## FOXRED2, FAD-dependent oxidoreductase domain-containing protein 2, Homo sapiens

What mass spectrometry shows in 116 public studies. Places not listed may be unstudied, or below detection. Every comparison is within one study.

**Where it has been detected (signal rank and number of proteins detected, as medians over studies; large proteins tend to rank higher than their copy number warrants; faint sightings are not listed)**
* D283 Med cells — rank 1700 of 9600 (1 study)
* 451Lu cells — rank 1700 of 4000 (1 study)
* BT-549 cells — rank 2500 of 7500 (1 study)
* prostate cancer cells — rank 3200 of 9600 (1 study)
* cervical squamous cell carcinoma cells — rank 2800 of 6300 (1 study)
* Flp-In 293 cells — rank 3400 of 7700 (1 study)
* Caco-2 cells — rank 3400 of 7400 (1 study)
* stem cell-derived cerebral organoids — rank 2900 of 5600 (1 study)
* Caco-2 cells (Homo sapiens with Severe acute respiratory syndrome coronavirus 2) — rank 3400 of 7400 (1 study)
* Calu-3 cells — rank 3600 of 7400 (1 study)
* lentoid bodies — rank 3900 of 8700 (1 study)
* VCaP cells — rank 3400 of 6300 (2 studies, 2700 to 4000)
* Calu-3 cells (Homo sapiens with Severe acute respiratory syndrome coronavirus 2) — rank 3800 of 7400 (1 study)
* NCI-H660 cells — rank 4300 of 9500 (1 study)
* T47D cells — rank 3500 of 5900 (1 study)
* 22Rv1 cells — rank 3700 of 6600 (2 studies, 3100 to 4300)
* LNCaP cells — rank 3600 of 6100 (4 studies, 2200 to 4000)
* Flp-In T-REx 293 cells — rank 4200 of 8300 (1 study)
* HEK293 cells — rank 3900 of 7200 (13 studies, middle half 3500 to 4700)
* DAOY cells — rank 4000 of 7000 (1 study)
* Merkel cell carcinoma xenograft tumor (Homo sapiens with Mus musculus) — rank 5000 of 11000 (1 study)
* MDA-MB-468 cells — rank 5100 of 11000 (1 study)
* BT-20 cells — rank 4400 of 8100 (1 study)
* HEK293T cells — rank 4200 of 7200 (11 studies, middle half 3100 to 4900)
* MFM223 and MDA-MB-231 cells — rank 4200 of 6900 (1 study)
* Ishikawa cells — rank 4200 of 6800 (1 study)
* U2OS cells — rank 4400 of 7600 (3 studies, 3700 to 4900)
* GSC456 glioblastoma stem cells — rank 4300 of 7000 (1 study)
* QBI-293 cells — rank 4300 of 7000 (1 study)
* MelJuSo cells — rank 4300 of 6700 (1 study)
* SW480 cells — rank 4400 of 6900 (1 study)
* SUM159PT cells — rank 4200 of 6400 (1 study)
* LNCaP AI cells — rank 4300 of 6700 (1 study)
* 293T cells — rank 4600 of 7600 (1 study)
* Huh7 cells (Homo sapiens with Severe acute respiratory syndrome coronavirus 2) — rank 4600 of 7600 (1 study)
* glioblastoma — rank 4900 of 8300 (2 studies, 4400 to 5400)
* A549 cells — rank 4800 of 7900 (1 study)
* 293T cells (Homo sapiens with Severe acute respiratory syndrome coronavirus 2) — rank 4700 of 7600 (1 study)
* T-REx-293 cells — rank 5100 of 8900 (1 study)
* HepG2 cells — rank 5000 of 8200 (4 studies, 3200 to 5900)
* brain — rank 4400 of 6300 (1 study)
* K029A cells — rank 4500 of 6600 (1 study)
* RKO cells — rank 4800 of 7300 (1 study)
* HEK293 Flp-In cells — rank 5100 of 8400 (1 study)
* SK-MEL-28 cells — rank 5800 of 11000 (1 study)
* MCF7 cells — rank 5100 of 8200 (2 studies, 4800 to 5500)
* TT cells — rank 5100 of 8100 (1 study)
* induced pluripotent stem cells — rank 4900 of 7300 (1 study)
* Huh7 cells — rank 5500 of 9200 (2 studies, 4600 to 6400)
* Ewing sarcoma cells — rank 5000 of 7300 (1 study)
* iPSC-derived macrophages — rank 5700 of 9100 (1 study)
* 1321N1 cells — rank 6200 of 11000 (1 study)
* HT-1080 cells — rank 5600 of 8900 (1 study)
* Mast97 cells — rank 5600 of 8700 (1 study)
* MIA PaCa-2 cells — rank 5600 of 8600 (1 study)
* trophectoderm-like cells — rank 5600 of 8600 (1 study)
* HAP1 cells — rank 5500 of 8300 (2 studies, 4400 to 6600)
* NCI-H1975 cells — rank 5500 of 7900 (1 study)
* LS180 cells — rank 6600 of 11000 (1 study)
* lymphoma cell lines — rank 6000 of 9100 (1 study)
* HMC3 cells — rank 5700 of 8200 (1 study)
* SH-SY5Y cells — rank 6000 of 9000 (4 studies, 4500 to 6300)
* HCT116 cells — rank 6700 of 11000 (1 study)

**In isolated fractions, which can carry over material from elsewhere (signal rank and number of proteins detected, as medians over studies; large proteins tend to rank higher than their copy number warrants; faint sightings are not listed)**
* HEK293T cells, REEP5-positive ER membrane vesicles — rank 520 of 3700 (1 study)
* HEK293T cells, SEC61b-positive ER membrane vesicles — rank 450 of 1700 (1 study)

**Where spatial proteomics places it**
* endoplasmic reticulum — U2OS cells, HEK293 cells
* mitochondrion (UniProt gives endoplasmic reticulum) — NCI-H2009 cells
* endoplasmic reticulum lumen — HEK293 cells

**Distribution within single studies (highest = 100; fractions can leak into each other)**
* HCC1569 cells 100, BT-549 cells 44, LCC2 cells 39, HCC1937 cells 36, down to MCF7 cells 24
* T47D cells 100, MDA-MB-157 cells 91, HCC1143 cells 83, HCC1419 cells 68, down to SUM149PT cells 40
* MDA-MB-453 cells 100, HCC2157 cells 74, MDA-MB-468 cells 64, BT-549 cells 63, down to SUM185PE cells 38
* NALM-16 cells 100, 697 cells 94, NALM-6 cells 81, RPMI-8402 cells 80, down to MN-60 cells 24
* fractions of HEK293T cells: REEP5-positive ER membrane vesicles 100, microsomes 16, whole 7
* fractions of HEK293T cells: SEC61b-positive ER membrane vesicles 100, microsomes 18, whole 8
* fractions of MDA-MB-231 cells: motile vesicles 100, blebbisomes 35, large extracellular vesicles 30, small extracellular vesicles 19

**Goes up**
* Torin plus ATR inhibitor vs Torin alone, in cultured human cells (FamB set): 1.4-fold (n=4)
* STM METTL3 inhibitor vs DMSO, in cultured human cells: 1.4-fold (n=4)
* E326K GCase overexpression vs empty vector, in human Flp-In T-REx HEK293 cells inducibly expressing V5-FLAG-tagged GCase or empty vector: 1.5-fold (n=2)
* L444P GCase overexpression vs empty vector, in human Flp-In T-REx HEK293 cells inducibly expressing V5-FLAG-tagged GCase or empty vector: 1.4-fold (n=2)
* ATPAF1, ATPAF2 and FMC1 triple knockout vs wild type, in mitoplasts from human HEK293 cells: 1.6-fold (n=2)
* RSL3 vs vehicle (DMSO), in human HT-1080 fibrosarcoma cells: 1.4-fold (n=3)
* day 4 of differentiation vs day 0 iPSCs, in human Ff-I01 iPSCs differentiated into hepatocyte-like cells in 2D culture: 1.6-fold (n=2)
* day 9 of differentiation vs day 0 iPSCs, in human Ff-I01 iPSCs differentiated into hepatocyte-like cells in 2D culture: 1.6-fold (n=3)
* day 11 of differentiation vs day 0 iPSCs, in human Ff-I01 iPSCs differentiated into hepatocyte-like cells in 2D culture: 1.7-fold (n=3)
* day 13 of differentiation vs day 0 iPSCs, in human Ff-I01 iPSCs differentiated into hepatocyte-like cells in 2D culture: 1.7-fold (n=3)
* large cell neuroendocrine carcinoma vs adenocarcinoma, in early-stage non-small cell lung cancer tumours: 1.8-fold (n=10)
* co-culture with neural progenitor cells vs spheroids alone, in human MCF-7 breast cancer cells FACS-sorted from 3D spheroids: 1.6-fold (n=4)
* DOT1L inhibitor plus EZH2 inhibitor vs DMSO, in human OCI-Ly18 diffuse large B cell lymphoma cells: 1.6-fold (n=4)
* 5 uM brequinar (24 h) vs DMSO, in human PaTu-8902 pancreatic cancer cells: 1.4-fold (n=3)

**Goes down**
* influenza A virus infection (18 h) vs mock, in human A549 cells: 2-fold (n=3)
* BI03058451 (1 µM, 24 h) vs DMSO, in human HEK293 cells: 1.4-fold (n=3)
* cycloheximide (100 µg/ml, 24 h) vs DMSO, in human HEK293 cells: 1.3-fold (n=3)
* CC-885 (1 µM, 24 h) vs DMSO, in human HEK293 cells: 1.3-fold (n=3)
* COX6B1 knockout vs wild type, in human HEK293 cells: quantified only in Wild type (n=3)
* ATP5F1B knockout vs wild type, in human HEK293 cells: quantified only in Wild type (n=3)
* hypoxia (1% O2, 1 week) vs normoxia (21% O2), in human HEK293 wild-type cells: 2.8-fold (n=3)
* chronic heat stress 39 °C for 1 day vs 37 °C, Hsp90α knockout, in human HEK293T cells: 3.7-fold (n=3)
* chronic heat stress 39 °C for 1 day vs 37 °C, Hsp90β knockout, in human HEK293T cells: 2.6-fold (n=3)
* replicative senescent vs proliferative cells, in human IMR90 lung fibroblasts: 1.8-fold (n=4)
* iPSC-derived endothelial cells (day 21) vs undifferentiated iPSCs, in human iPSC-derived endothelial cells vs human induced pluripotent stem cells: quantified only in iPSC (n=3)
* day 21 of neuronal differentiation vs undifferentiated iPSCs, in human KOLF2.1J iPSCs differentiated into neurons in culture: 2.9-fold (n=5)
* chronic BRAF-inhibitor resistant vs parental, both DMSO-treated, in human K029A melanoma cells: 2.8-fold (n=3)
* compound T (48 h) vs DMSO, in human LNCaP cells: 2.2-fold (n=3)
* TGFb vs serum-free medium alone, in human LX2 hepatic stellate cells: 1.6-fold (n=3)
* TGF-β1 vs untreated, in conditioned medium of human LX-2 hepatic stellate cell line: 2-fold (n=4)
* IFN-γ (48 h) vs no IFN-γ, both with negative control siRNA, in human NCI-H1944 lung adenocarcinoma cells: 1.5-fold (n=3)
* hypoxia vs normoxia, both at pH 6.4, in human SW1222 colorectal cancer cells: 2.5-fold (n=3)
* acidic pH 6.4 vs pH 7.4, both in hypoxia, in human SW1222 colorectal cancer cells: 2.6-fold (n=3)
* 40 nM bis-HTE-dd-cGAMP for 18 h vs untreated, in human THP-1 monocytic cells: 1.6-fold (n=4)
* temozolomide for 6 days vs untreated, in human U251 glioblastoma cells under continuous temozolomide treatment: 1.6-fold (n=5)

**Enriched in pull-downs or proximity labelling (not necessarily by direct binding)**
* HA-calnexin pull-down vs HA tag alone, mock-infected, in anti-HA pull-downs from human A549 cells constitutively expressing HA-tagged proteins: quantified only in CNX mock (n=4)
* SH-SZT2 pull-down (starved) vs SH-GFP pull-down, in anti-Strep pull-downs from human HEK293 Flp-In T-REx cells inducibly expressing SH-tagged bait: 11-fold (n=6)
* wild-type GCase pull-down vs empty vector control, in anti-FLAG pull-downs from human Flp-In T-REx HEK293 cells inducibly expressing V5-FLAG-tagged GCase or empty vector: 6.5-fold (n=2)
* E326K GCase pull-down vs empty vector control, in anti-FLAG pull-downs from human Flp-In T-REx HEK293 cells inducibly expressing V5-FLAG-tagged GCase or empty vector: 6.9-fold (n=2)
* L444P GCase pull-down vs empty vector control, in anti-FLAG pull-downs from human Flp-In T-REx HEK293 cells inducibly expressing V5-FLAG-tagged GCase or empty vector: 6.4-fold (n=2)
* EGFP-MAST1 truncation mast27 pull-down vs EGFP alone, in GFP-Trap pull-downs from human HEK293 cells overexpressing EGFP-tagged constructs: quantified only in MAST1 trunc 27 (n=3)
* EGFP-MAST1 truncation mast116 pull-down vs EGFP alone, in GFP-Trap pull-downs from human HEK293 cells overexpressing EGFP-tagged constructs: quantified only in MAST1 trunc 116 (n=3)
* EGFP-MAST1 truncation mast168 pull-down vs EGFP alone, in GFP-Trap pull-downs from human HEK293 cells overexpressing EGFP-tagged constructs: quantified only in MAST1 trunc 168 (n=3)
* GPER1-APEX2 with estradiol vs APEX2-NES control, in streptavidin pull-downs of biotinylated proteins from human HEK293T cells transiently expressing APEX2 fusion proteins: quantified only in GPER1-APEX2 + E2 (n=3)
* TOMM22-FLAG pull-down vs empty vector pull-down, in anti-FLAG pull-downs from mitochondria of human HEK293T cells: 2.6-fold (n=4)

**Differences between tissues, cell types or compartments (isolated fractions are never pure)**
* microsomes vs cell lysate, in human HEK293T cells expressing cleavable epitope-tagged REEP5: 2.1-fold higher (n=3)
* microsomes vs cell lysate, in human HEK293T cells expressing cleavable epitope-tagged SEC61b: 1.9-fold higher (n=3)
* MoVes vs small EVs, in extracellular vesicles from human MDA-MB-231 breast cancer cells: 5.2-fold higher (n=3)